**CHLRE_06g264200v5 (Succinate dehydrogenase [ubiquinone] iron-sulfur subunit, mitochondrial), Chlamydomonas reinhardtii**

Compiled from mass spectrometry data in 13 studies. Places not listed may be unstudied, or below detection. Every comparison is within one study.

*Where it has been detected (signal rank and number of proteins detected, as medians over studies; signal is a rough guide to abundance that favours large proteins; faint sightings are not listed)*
- cultured cells | no. 540 of 2600 (11 studies, middle half 430 to 820)

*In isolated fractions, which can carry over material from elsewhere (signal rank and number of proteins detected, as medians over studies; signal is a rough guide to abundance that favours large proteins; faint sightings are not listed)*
- cultured cells, thylakoids | no. 350 of 2200 (1 study)
- cultured cells, membranes | no. 360 of 1800 (1 study)